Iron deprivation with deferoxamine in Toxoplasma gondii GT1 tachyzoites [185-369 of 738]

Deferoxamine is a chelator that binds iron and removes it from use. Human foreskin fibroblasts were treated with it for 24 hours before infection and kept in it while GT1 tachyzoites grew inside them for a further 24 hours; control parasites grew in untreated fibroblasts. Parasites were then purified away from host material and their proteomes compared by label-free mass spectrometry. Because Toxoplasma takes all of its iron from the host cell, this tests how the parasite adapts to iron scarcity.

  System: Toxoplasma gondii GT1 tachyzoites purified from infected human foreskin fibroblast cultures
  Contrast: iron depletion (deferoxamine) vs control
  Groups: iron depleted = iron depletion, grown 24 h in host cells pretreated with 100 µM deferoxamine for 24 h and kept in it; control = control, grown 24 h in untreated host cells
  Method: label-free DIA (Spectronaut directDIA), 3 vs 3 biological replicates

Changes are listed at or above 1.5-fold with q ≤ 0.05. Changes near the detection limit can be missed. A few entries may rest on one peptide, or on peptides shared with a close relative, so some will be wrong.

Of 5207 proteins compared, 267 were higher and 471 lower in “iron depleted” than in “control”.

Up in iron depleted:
TGGT1_252390 (hypothetical protein) [transcript=TGGT1_252390-t26_1]: 2-fold, 3/3 agree, q=0.01; TGGT1_234930 (SAG-related sequence SRS43) [transcript=TGGT1_234930-t26_1]: 2-fold, 3/3 agree, q=0.04; TGGT1_214980 (hypothetical protein) [transcript=TGGT1_214980-t26_1]: 2-fold, 3/3 agree, q=0.02; TGGT1_234180 (hypothetical protein) [transcript=TGGT1_234180-t26_1]: 2-fold, 3/3 agree, q=0.02; TGGT1_200440 (hypothetical protein) [transcript=TGGT1_200440-t26_1]: 2-fold, 3/3 agree, q=0.04; TGGT1_220240 (hypothetical protein) [transcript=TGGT1_220240-t26_1]: 2-fold, 3/3 agree, q=0.02; TGGT1_259950 (carbonate dehydratase, eukaryotic-type domain-containing protein) [transcript=TGGT1_259950-t26_1]: 2-fold, 3/3 agree, q=0.007; TGGT1_217830 (hypothetical protein) [transcript=TGGT1_217830-t26_1]: 2-fold, 3/3 agree, q=0.02; TGGT1_281910 (hypothetical protein) [transcript=TGGT1_281910-t26_1]: 2-fold, 3/3 agree, q=0.04; TGGT1_410360 (putative transmembrane protein) [transcript=TGGT1_410360-t26_1]: 2-fold, 3/3 agree, q=0.01.
TGGT1_222952 (phosphohistidine phosphatase) [transcript=TGGT1_222952-t26_1]: 2-fold, 3/3 agree, q=0.02; TGGT1_212300 (hypothetical protein) [transcript=TGGT1_212300-t26_1]: 2-fold, 3/3 agree, q=0.008; TGGT1_320200 (SAG-related sequence SRS16A) [transcript=TGGT1_320200-t26_1]: 2-fold, 3/3 agree, q=0.03; TGGT1_270060 (hypothetical protein) [transcript=TGGT1_270060-t26_1]: 2-fold, 3/3 agree, q=0.008; TGGT1_253690 (hypothetical protein) [transcript=TGGT1_253690-t26_1]: 2-fold, 3/3 agree, q=0.05; TGGT1_251540 (dense granule protein GRA9) [transcript=TGGT1_251540-t26_1]: 2-fold, 3/3 agree, q=0.03; TGGT1_211260 (rhoptry kinase family protein ROP26 (incomplete catalytic triad)) [transcript=TGGT1_211260-t26_1]: 1.9-fold, 3/3 agree, q=0.01; TGGT1_309910 (hypothetical protein) [transcript=TGGT1_309910-t26_1]: 1.9-fold, 3/3 agree, q=0.009; TGGT1_292110 (formate/nitrite transporter protein) [transcript=TGGT1_292110-t26_1]: 1.9-fold, 3/3 agree, q=0.02; TGGT1_260540 (alveolin domain containing intermediate filament IMC14) [transcript=TGGT1_260540-t26_1]: 1.9-fold, 3/3 agree, q=0.009.
TGGT1_316250 (hypothetical protein) [transcript=TGGT1_316250-t26_1]: 1.9-fold, 3/3 agree, q=0.03; TGGT1_289615 (hypothetical protein) [transcript=TGGT1_289615-t26_1]: 1.9-fold, 3/3 agree, q=0.05; TGGT1_220950 (hypothetical protein) [transcript=TGGT1_220950-t26_1]: 1.9-fold, 3/3 agree, q=0.01; TGGT1_266640 (putative Acetyl-coenzyme A synthetase 2) [transcript=TGGT1_266640-t26_1]: 1.9-fold, 3/3 agree, q=0.009; TGGT1_246590 (hypothetical protein) [transcript=TGGT1_246590-t26_1]: 1.9-fold, 3/3 agree, q=0.03; TGGT1_255400 (hypothetical protein) [transcript=TGGT1_255400-t26_1]: 1.9-fold, 3/3 agree, q=0.02; TGGT1_285870 (SAG-related sequence SRS20A) [transcript=TGGT1_285870-t26_1]: 1.9-fold, 3/3 agree, q=0.04; TGGT1_257380 (hypothetical protein) [transcript=TGGT1_257380-t26_1]: 1.9-fold, 3/3 agree, q=0.01; TGGT1_294200 (glucose-6-phosphate 1-dehydrogenase) [transcript=TGGT1_294200-t26_1]: 1.9-fold, 3/3 agree, q=0.02; TGGT1_261080 (kringle domain-containing protein) [transcript=TGGT1_261080-t26_1]: 1.8-fold, 3/3 agree, q=0.01.
TGGT1_236620 (protein kinase (incomplete catalytic triad)) [transcript=TGGT1_236620-t26_1]: 1.8-fold, 3/3 agree, q=0.02; TGGT1_316330 (superoxide dismutase SOD2) [transcript=TGGT1_316330-t26_1]: 1.8-fold, 3/3 agree, q=0.008; TGGT1_243690 (hypothetical protein) [transcript=TGGT1_243690-t26_1]: 1.8-fold, 3/3 agree, q=0.008; TGGT1_288685 (Fe-S protein assembly co-chaperone HscB protein) [transcript=TGGT1_288685-t26_1]: 1.8-fold, 3/3 agree, q=0.03; TGGT1_239420 (protein kinase) [transcript=TGGT1_239420-t26_1]: 1.8-fold, 3/3 agree, q=0.04; TGGT1_311220 (hypothetical protein) [transcript=TGGT1_311220-t26_1]: 1.8-fold, 3/3 agree, q=0.01; TGGT1_293190 (endonuclease/exonuclease/phosphatase family protein) [transcript=TGGT1_293190-t26_1]: 1.8-fold, 3/3 agree, q=0.02; TGGT1_249990 (hypothetical protein) [transcript=TGGT1_249990-t26_1]: 1.8-fold, 3/3 agree, q=0.008; TGGT1_306270 (hypothetical protein) [transcript=TGGT1_306270-t26_1]: 1.8-fold, 3/3 agree, q=0.01; TGGT1_267130 (SAG-related sequence SRS38A) [transcript=TGGT1_267130-t26_1]: 1.8-fold, 3/3 agree, q=0.03.
TGGT1_236030 (hypothetical protein) [transcript=TGGT1_236030-t26_1]: 1.8-fold, 3/3 agree, q=0.01; TGGT1_235750 (ULK kinase) [transcript=TGGT1_235750-t26_1]: 1.8-fold, 3/3 agree, q=0.01; TGGT1_230190 (hypothetical protein) [transcript=TGGT1_230190-t26_1]: 1.8-fold, 3/3 agree, q=0.02; TGGT1_202620 (hypothetical protein) [transcript=TGGT1_202620-t26_1]: 1.8-fold, 3/3 agree, q=0.008; TGGT1_243600 (acetyltransferase, GNAT family protein) [transcript=TGGT1_243600-t26_1]: 1.8-fold, 3/3 agree, q=0.01; TGGT1_289600 (heat shock protein HSP29) [transcript=TGGT1_289600-t26_1]: 1.8-fold, 3/3 agree, q=0.02; TGGT1_232350 (lactate dehydrogenase LDH1) [transcript=TGGT1_232350-t26_1]: 1.8-fold, 3/3 agree, q=0.02; TGGT1_321530 (cathepsin CPL) [transcript=TGGT1_321530-t26_1]: 1.8-fold, 3/3 agree, q=0.03; TGGT1_258870A (hypothetical protein) [transcript=TGGT1_258870A-t26_1]: 1.8-fold, 3/3 agree, q=0.02; TGGT1_293430 (hypothetical protein) [transcript=TGGT1_293430-t26_1]: 1.8-fold, 3/3 agree, q=0.01.
TGGT1_315130 (L-isoaspartyl protein carboxyl methyltransferase family protein) [transcript=TGGT1_315130-t26_1]: 1.8-fold, 3/3 agree, q=0.03; TGGT1_271610 (pyrroline-5-carboxylate reductase) [transcript=TGGT1_271610-t26_1]: 1.7-fold, 3/3 agree, q=0.05; TGGT1_222970 (putative inositol(myo)-1(or 4)-monophosphatase 2) [transcript=TGGT1_222970-t26_1]: 1.7-fold, 3/3 agree, q=0.02; TGGT1_301160 (SAG-related sequence SRS19C) [transcript=TGGT1_301160-t26_1]: 1.7-fold, 3/3 agree, q=0.008; TGGT1_225540 (hypothetical protein) [transcript=TGGT1_225540-t26_1]: 1.7-fold, 3/3 agree, q=0.04; TGGT1_288840 (hypothetical protein) [transcript=TGGT1_288840-t26_1]: 1.7-fold, 3/3 agree, q=0.02; TGGT1_275440 (dense granule protein GRA6) [transcript=TGGT1_275440-t26_1]: 1.7-fold, 3/3 agree, q=0.03; TGGT1_277090 (carrier superfamily protein) [transcript=TGGT1_277090-t26_1]: 1.7-fold, 3/3 agree, q=0.03; TGGT1_410370 (putative transmembrane protein) [transcript=TGGT1_410370-t26_1]: 1.7-fold, 3/3 agree, q=0.02; TGGT1_239740 (dense granule protein GRA14) [transcript=TGGT1_239740-t26_1]: 1.7-fold, 3/3 agree, q=0.008.
TGGT1_291600 (gamma interferon inducible lysosomal thiol reductase (GILT) protein) [transcript=TGGT1_291600-t26_1]: 1.7-fold, 3/3 agree, q=0.009; TGGT1_217680 (hypothetical protein) [transcript=TGGT1_217680-t26_1]: 1.7-fold, 3/3 agree, q=0.01; TGGT1_215910 (hypothetical protein) [transcript=TGGT1_215910-t26_1]: 1.7-fold, 3/3 agree, q=0.05; TGGT1_290700 (hypothetical protein) [transcript=TGGT1_290700-t26_1]: 1.7-fold, 3/3 agree, q=0.03; TGGT1_204340 (hypothetical protein) [transcript=TGGT1_204340-t26_1]: 1.7-fold, 3/3 agree, q=0.009; TGGT1_281580 (putative PP2C) [transcript=TGGT1_281580-t26_1]: 1.7-fold, 3/3 agree, q=0.01; TGGT1_254010 (serine carboxypeptidase s28 protein) [transcript=TGGT1_254010-t26_1]: 1.7-fold, 3/3 agree, q=0.03; TGGT1_220890 (hypothetical protein) [transcript=TGGT1_220890-t26_1]: 1.7-fold, 3/3 agree, q=0.04; TGGT1_319730 (YOU2 family C2C2 zinc finger protein) [transcript=TGGT1_319730-t26_1]: 1.7-fold, 3/3 agree, q=0.03; TGGT1_272695 (hypothetical protein) [transcript=TGGT1_272695-t26_1]: 1.7-fold, 3/3 agree, q=0.008.
TGGT1_201390 (hypothetical protein) [transcript=TGGT1_201390-t26_1]: 1.7-fold, 3/3 agree, q=0.04; TGGT1_267370 (kinesin motor domain-containing protein) [transcript=TGGT1_267370-t26_1]: 1.7-fold, 3/3 agree, q=0.02; TGGT1_217890 (putative alkyl hydroperoxide reductase/ Thiol specific antioxidant/ Mal allergen) [transcript=TGGT1_217890-t26_1]: 1.7-fold, 3/3 agree, q=0.01; TGGT1_260825 (hypothetical protein) [transcript=TGGT1_260825-t26_1]: 1.7-fold, 3/3 agree, q=0.05; TGGT1_255660 (EF hand domain-containing protein) [transcript=TGGT1_255660-t26_1]: 1.7-fold, 3/3 agree, q=0.04; TGGT1_310030 (putative cyclase-associated protein) [transcript=TGGT1_310030-t26_1]: 1.7-fold, 3/3 agree, q=0.03; TGGT1_225330 (hypothetical protein) [transcript=TGGT1_225330-t26_1]: 1.7-fold, 3/3 agree, q=0.02; TGGT1_313440 (hypothetical protein) [transcript=TGGT1_313440-t26_1]: 1.7-fold, 3/3 agree, q=0.01; TGGT1_246178 (hypothetical protein) [transcript=TGGT1_246178-t26_1]: 1.7-fold, 3/3 agree, q=0.01; TGGT1_222310 (hypothetical protein) [transcript=TGGT1_222310-t26_1]: 1.7-fold, 3/3 agree, q=0.03.
TGGT1_316570A (hypothetical protein) [transcript=TGGT1_316570A-t26_1]: 1.7-fold, 3/3 agree, q=0.03; TGGT1_288510 (ubiquitin carboxyl-terminal hydrolase) [transcript=TGGT1_288510-t26_1]: 1.7-fold, 3/3 agree, q=0.04; TGGT1_275860 (hypothetical protein) [transcript=TGGT1_275860-t26_1]: 1.7-fold, 3/3 agree, q=0.01; TGGT1_312270 (rhoptry protein ROP13) [transcript=TGGT1_312270-t26_1]: 1.7-fold, 3/3 agree, q=0.008; TGGT1_215360 (hypothetical protein) [transcript=TGGT1_215360-t26_1]: 1.7-fold, 3/3 agree, q=0.04; TGGT1_220510 (hypothetical protein) [transcript=TGGT1_220510-t26_1]: 1.7-fold, 3/3 agree, q=0.02; TGGT1_259880 (hypothetical protein) [transcript=TGGT1_259880-t26_1]: 1.7-fold, 3/3 agree, q=0.04; TGGT1_232270 (histidine acid phosphatase superfamily protein) [transcript=TGGT1_232270-t26_1]: 1.7-fold, 3/3 agree, q=0.01; TGGT1_232410 (PDI family protein) [transcript=TGGT1_232410-t26_1]: 1.7-fold, 3/3 agree, q=0.03; TGGT1_276930 (hypothetical protein) [transcript=TGGT1_276930-t26_1]: 1.7-fold, 3/3 agree, q=0.03.
TGGT1_268660 (hypothetical protein) [transcript=TGGT1_268660-t26_1]: 1.7-fold, 3/3 agree, q=0.04; TGGT1_226060 (transmembrane amino acid transporter protein) [transcript=TGGT1_226060-t26_1]: 1.7-fold, 3/3 agree, q=0.01.

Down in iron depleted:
TGGT1_278040 (G-patch domain-containing protein) [transcript=TGGT1_278040-t26_1]: 4.4-fold, 3/3 agree, q=0.007; TGGT1_215150 (AP2 domain transcription factor AP2X-9) [transcript=TGGT1_215150-t26_1]: 4.3-fold, 3/3 agree, q=0.01; TGGT1_257770 (histone lysine methyltransferase SET2) [transcript=TGGT1_257770-t26_1]: 4.3-fold, 3/3 agree, q=0.009; TGGT1_258030 (DNA polymerase) [transcript=TGGT1_258030-t26_1]: 4.3-fold, 3/3 agree, q=0.01; TGGT1_215600 (hypothetical protein) [transcript=TGGT1_215600-t26_1]: 4.3-fold, 3/3 agree, q=0.04; TGGT1_201170 (hypothetical protein) [transcript=TGGT1_201170-t26_1]: 4.3-fold, 2/2 agree, q=0.02; TGGT1_207200 (hypothetical protein) [transcript=TGGT1_207200-t26_1]: 4.2-fold, 2/2 agree, q=0.02; TGGT1_255510 (ankyrin repeat-containing protein) [transcript=TGGT1_255510-t26_1]: 4.2-fold, 3/3 agree, q=0.02.
TGGT1_260270 (HEAT repeat-containing protein) [transcript=TGGT1_260270-t26_1]: 4.1-fold, 3/3 agree, q=0.007; TGGT1_213490 (hypothetical protein) [transcript=TGGT1_213490-t26_1]: 4.1-fold, 3/3 agree, q=0.01; TGGT1_297840 (DNA primase, large subunit) [transcript=TGGT1_297840-t26_1]: 4-fold, 3/3 agree, q=0.009; TGGT1_270720 (hypothetical protein) [transcript=TGGT1_270720-t26_1]: 3.9-fold, 3/3 agree, q=0.04; TGGT1_213660 (zinc finger (CCCH type) motif-containing protein) [transcript=TGGT1_213660-t26_1]: 3.9-fold, 3/3 agree, q=0.03; TGGT1_261790 (hypothetical protein) [transcript=TGGT1_261790-t26_1]: 3.9-fold, 3/3 agree, q=0.02; TGGT1_312680 (putative 60S ribosomal protein L27) [transcript=TGGT1_312680-t26_1]: 3.8-fold, 3/3 agree, q=0.01; TGGT1_305330 (cyclin, N-terminal domain-containing protein) [transcript=TGGT1_305330-t26_1]: 3.8-fold, 3/3 agree, q=0.02.
TGGT1_242810 (hypothetical protein) [transcript=TGGT1_242810-t26_1]: 3.8-fold, 3/3 agree, q=0.05; TGGT1_272270 (radical SAM domain-containing protein) [transcript=TGGT1_272270-t26_1]: 3.8-fold, 3/3 agree, q=0.01; TGGT1_278130 (hypothetical protein) [transcript=TGGT1_278130-t26_1]: 3.7-fold, 3/3 agree, q=0.04; TGGT1_311080 (transporter, cation channel family protein) [transcript=TGGT1_311080-t26_1]: 3.7-fold, 2/2 agree, q=0.04; TGGT1_268000 (hypothetical protein) [transcript=TGGT1_268000-t26_1]: 3.7-fold, 3/3 agree, q=0.02; TGGT1_313760 (hypothetical protein) [transcript=TGGT1_313760-t26_1]: 3.7-fold, 2/2 agree, q=0.02; TGGT1_262710 (Ctr copper transporter family protein) [transcript=TGGT1_262710-t26_1]: 3.6-fold, 3/3 agree, q=0.008; TGGT1_260660 (putative 50S ribosomal protein L23) [transcript=TGGT1_260660-t26_1]: 3.6-fold, 3/3 agree, q=0.02.
TGGT1_295610 (putative histone lysine methyltransferase, SET) [transcript=TGGT1_295610-t26_1]: 3.6-fold, 3/3 agree, q=0.008; TGGT1_220200 (hypothetical protein) [transcript=TGGT1_220200-t26_1]: 3.6-fold, 3/3 agree, q=0.03; TGGT1_263610 (hypothetical protein) [transcript=TGGT1_263610-t26_1]: 3.6-fold, 3/3 agree, q=0.03; TGGT1_289140 (putative ribosomal protein l22/l43) [transcript=TGGT1_289140-t26_1]: 3.5-fold, 3/3 agree, q=0.04; TGGT1_248540 (hypothetical protein) [transcript=TGGT1_248540-t26_1]: 3.5-fold, 3/3 agree, q=0.01; TGGT1_264960 (hypothetical protein) [transcript=TGGT1_264960-t26_1]: 3.5-fold, 3/3 agree, q=0.01; TGGT1_290980 (putative glycine C-acetyltransferase) [transcript=TGGT1_290980-t26_1]: 3.5-fold, 3/3 agree, q=0.007; TGGT1_230880 (hypothetical protein) [transcript=TGGT1_230880-t26_1]: 3.5-fold, 3/3 agree, q=0.03.
TGGT1_257760 (hypothetical protein) [transcript=TGGT1_257760-t26_1]: 3.5-fold, 3/3 agree, q=0.05; TGGT1_261230 (ankyrin repeat-containing protein) [transcript=TGGT1_261230-t26_1]: 3.5-fold, 3/3 agree, q=0.009; TGGT1_267670 (hypothetical protein) [transcript=TGGT1_267670-t26_1]: 3.5-fold, 3/3 agree, q=0.01; TGGT1_244640 (hypothetical protein) [transcript=TGGT1_244640-t26_1]: 3.4-fold, 2/2 agree, q=0.02; TGGT1_285780 (hypothetical protein) [transcript=TGGT1_285780-t26_1]: 3.4-fold, 2/2 agree, q=0.05; TGGT1_255310 (zinc finger (CCCH type) motif-containing protein) [transcript=TGGT1_255310-t26_1]: 3.4-fold, 3/3 agree, q=0.03; TGGT1_240630 (ULK kinase) [transcript=TGGT1_240630-t26_1]: 3.4-fold, 2/2 agree, q=0.05; TGGT1_271880 (B-box zinc finger domain-containing protein) [transcript=TGGT1_271880-t26_1]: 3.4-fold, 3/3 agree, q=0.04.
TGGT1_217910 (DNA polymerase (pol2) superfamily protein) [transcript=TGGT1_217910-t26_1]: 3.4-fold, 3/3 agree, q=0.01; TGGT1_210345 (hypothetical protein) [transcript=TGGT1_210345-t26_1]: 3.4-fold, 3/3 agree, q=0.03; TGGT1_229280 (hypothetical protein) [transcript=TGGT1_229280-t26_1]: 3.4-fold, 3/3 agree, q=0.03; TGGT1_316450 (longevity-assurance protein (LAG1) domain-containing protein) [transcript=TGGT1_316450-t26_1]: 3.4-fold, 3/3 agree, q=0.01; TGGT1_285660A (DEAD/DEAH box helicase domain-containing protein) [transcript=TGGT1_285660A-t26_1]: 3.3-fold, 3/3 agree, q=0.01; TGGT1_258420 (hypothetical protein) [transcript=TGGT1_258420-t26_1]: 3.3-fold, 3/3 agree, q=0.02; TGGT1_305950 (tetratricopeptide repeat-containing protein) [transcript=TGGT1_305950-t26_1]: 3.3-fold, 3/3 agree, q=0.03; TGGT1_316770 (undecaprenyl diphosphate synthase) [transcript=TGGT1_316770-t26_1]: 3.3-fold, 2/2 agree, q=0.02.
TGGT1_217520 (hypothetical protein) [transcript=TGGT1_217520-t26_1]: 3.3-fold, 3/3 agree, q=0.05; TGGT1_312300 (Sec7 domain-containing protein) [transcript=TGGT1_312300-t26_1]: 3.2-fold, 3/3 agree, q=0.01; TGGT1_311320 (hypothetical protein) [transcript=TGGT1_311320-t26_1]: 3.2-fold, 3/3 agree, q=0.02; TGGT1_266900 (cyclin, N-terminal domain-containing protein) [transcript=TGGT1_266900-t26_1]: 3.2-fold, 3/3 agree, q=0.04; TGGT1_221460 (phosphoglycerate mutase family protein) [transcript=TGGT1_221460-t26_1]: 3.1-fold, 3/3 agree, q=0.007; TGGT1_306300 (hypothetical protein) [transcript=TGGT1_306300-t26_1]: 3.1-fold, 3/3 agree, q=0.008; TGGT1_274000 (hypothetical protein) [transcript=TGGT1_274000-t26_1]: 3.1-fold, 3/3 agree, q=0.02; TGGT1_234670 (actin-like family protein) [transcript=TGGT1_234670-t26_1]: 3.1-fold, 3/3 agree, q=0.008.
TGGT1_211600 (hypothetical protein) [transcript=TGGT1_211600-t26_1]: 3.1-fold, 3/3 agree, q=0.04; TGGT1_209550 (hypothetical protein) [transcript=TGGT1_209550-t26_1]: 3.1-fold, 3/3 agree, q=0.05; TGGT1_226920B (hypothetical protein) [transcript=TGGT1_226920B-t26_1]: 3-fold, 2/2 agree, q=0.04; TGGT1_209090 (proteasome maturation factor ump1 protein) [transcript=TGGT1_209090-t26_1]: 3-fold, 3/3 agree, q=0.009; TGGT1_216460 (hypothetical protein) [transcript=TGGT1_216460-t26_1]: 3-fold, 3/3 agree, q=0.05; TGGT1_260600 (Pumilio-family RNA binding repeat-containing protein) [transcript=TGGT1_260600-t26_1]: 3-fold, 3/3 agree, q=0.007; TGGT1_280690 (DNA polymerase epsilon subunit B protein) [transcript=TGGT1_280690-t26_1]: 3-fold, 3/3 agree, q=0.01; TGGT1_203710 (AP2 domain transcription factor AP2VIIa-4) [transcript=TGGT1_203710-t26_1]: 3-fold, 3/3 agree, q=0.02.
TGGT1_255920 (putative GINS complex subunit Psf3) [transcript=TGGT1_255920-t26_1]: 3-fold, 3/3 agree, q=0.03; TGGT1_280390 (HEAT repeat-containing protein) [transcript=TGGT1_280390-t26_1]: 3-fold, 3/3 agree, q=0.02; TGGT1_271145 (hypothetical protein) [transcript=TGGT1_271145-t26_1]: 3-fold, 3/3 agree, q=0.05; TGGT1_244500 (Tubulin-tyrosine ligase family protein) [transcript=TGGT1_244500-t26_1]: 3-fold, 2/2 agree, q=0.02; TGGT1_286140 (hypothetical protein) [transcript=TGGT1_286140-t26_1]: 2.9-fold, 2/2 agree, q=0.03; TGGT1_261520 (putative nucleolar GTP-binding protein 1) [transcript=TGGT1_261520-t26_1]: 2.9-fold, 3/3 agree, q=0.009; TGGT1_295658 (zinc finger in N-recognin protein) [transcript=TGGT1_295658-t26_1]: 2.9-fold, 3/3 agree, q=0.008; TGGT1_264780 (UTP-glucose-1-phosphate uridylyltransferase subfamily protein) [transcript=TGGT1_264780-t26_1]: 2.9-fold, 3/3 agree, q=0.005.
TGGT1_266450 (lysine decarboxylase family protein) [transcript=TGGT1_266450-t26_1]: 2.9-fold, 3/3 agree, q=0.02; TGGT1_231590 (SGS domain-containing protein) [transcript=TGGT1_231590-t26_1]: 2.9-fold, 3/3 agree, q=0.01; TGGT1_289200 (RAP domain-containing protein) [transcript=TGGT1_289200-t26_1]: 2.9-fold, 3/3 agree, q=0.02; TGGT1_248720 (hypothetical protein) [transcript=TGGT1_248720-t26_1]: 2.8-fold, 3/3 agree, q=0.03; TGGT1_215640 (zinc finger, C3HC4 type (RING finger) domain-containing protein) [transcript=TGGT1_215640-t26_1]: 2.8-fold, 3/3 agree, q=0.01; TGGT1_205190 (hypothetical protein) [transcript=TGGT1_205190-t26_1]: 2.8-fold, 3/3 agree, q=0.03; TGGT1_315460 (hypothetical protein) [transcript=TGGT1_315460-t26_1]: 2.8-fold, 2/2 agree, q=0.03; TGGT1_251670 (putative werner helicase interacting protein 1) [transcript=TGGT1_251670-t26_1]: 2.8-fold, 2/2 agree, q=0.03.
TGGT1_285660C (DEAD/DEAH box helicase domain-containing protein) [transcript=TGGT1_285660C-t26_1]: 2.8-fold, 3/3 agree, q=0.01; TGGT1_305920 (endonuclease III family 1 protein) [transcript=TGGT1_305920-t26_1]: 2.8-fold, 3/3 agree, q=0.02; TGGT1_309960A (hypothetical protein) [transcript=TGGT1_309960A-t26_1]: 2.8-fold, 3/3 agree, q=0.03; TGGT1_220480 (hypothetical protein) [transcript=TGGT1_220480-t26_1]: 2.8-fold, 3/3 agree, q=0.05; TGGT1_263670 (putative ribosomal RNA large subunit methyltransferase FTSJ1) [transcript=TGGT1_263670-t26_1]: 2.7-fold, 3/3 agree, q=0.01; TGGT1_223490 (hypothetical protein) [transcript=TGGT1_223490-t26_1]: 2.7-fold, 3/3 agree, q=0.01; TGGT1_239510 (hypothetical protein) [transcript=TGGT1_239510-t26_1]: 2.7-fold, 3/3 agree, q=0.04; TGGT1_248950 (carrier superfamily protein) [transcript=TGGT1_248950-t26_1]: 2.7-fold, 3/3 agree, q=0.02.
TGGT1_218230 (putative histone lysine methyltransferase, SET) [transcript=TGGT1_218230-t26_1]: 2.7-fold, 3/3 agree, q=0.03; TGGT1_234200 (hypothetical protein) [transcript=TGGT1_234200-t26_1]: 2.7-fold, 3/3 agree, q=0.03; TGGT1_268182 (hypothetical protein) [transcript=TGGT1_268182-t26_1]: 2.7-fold, 2/2 agree, q=0.02; TGGT1_218560 (acetyl-coA carboxylase ACC2) [transcript=TGGT1_218560-t26_1]: 2.6-fold, 3/3 agree, q=0.008; TGGT1_247040 (hypothetical protein) [transcript=TGGT1_247040-t26_1]: 2.6-fold, 3/3 agree, q=0.05.